# OPG051, Protein OPG051 in Vaccinia virus [P24359]

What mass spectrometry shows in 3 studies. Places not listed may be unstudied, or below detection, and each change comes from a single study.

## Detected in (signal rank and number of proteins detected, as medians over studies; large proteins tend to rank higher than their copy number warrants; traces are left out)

HFFF-TERT fibroblasts (Homo sapiens with Vaccinia virus)	rank 3400 of 7200 (1 study)

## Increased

vaccinia virus 4 h vs 18 h mock, in human HFFF-TERT fibroblasts: 5.9× (n=3)
vaccinia virus 6 h vs 18 h mock, in human HFFF-TERT fibroblasts: 12× (n=3)
vaccinia virus 8 h vs 18 h mock, in human HFFF-TERT fibroblasts: 13× (n=3)
vaccinia virus 12 h vs 18 h mock, in human HFFF-TERT fibroblasts: 12× (n=3); this study has 2 more such comparisons
vaccinia virus infection (18 h) vs mock, in human HFFF-TERT fibroblasts, cell-surface glycoprotein enrichment: 12× (n=2)
vvDD-IL15 vaccinia virus infection vs mock, in human PANC-1 pancreatic carcinoma cells: 6.3× (n=4)
vvDD-IL2 vaccinia virus infection vs mock, in human PANC-1 pancreatic carcinoma cells: 7.5× (n=4)

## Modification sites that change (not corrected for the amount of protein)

S43 phosphorylation (P24359): vvDD-IL2 vaccinia virus infection vs mock, in human PANC-1 pancreatic carcinoma cells: 2.5× higher (n=4)
T64 phosphorylation (P24359): vvDD-IL2 vaccinia virus infection vs mock, in human PANC-1 pancreatic carcinoma cells: 4.4× higher (n=4)
T74 phosphorylation (P24359): vvDD-IL2 vaccinia virus infection vs mock, in human PANC-1 pancreatic carcinoma cells: 6.1× higher (n=4)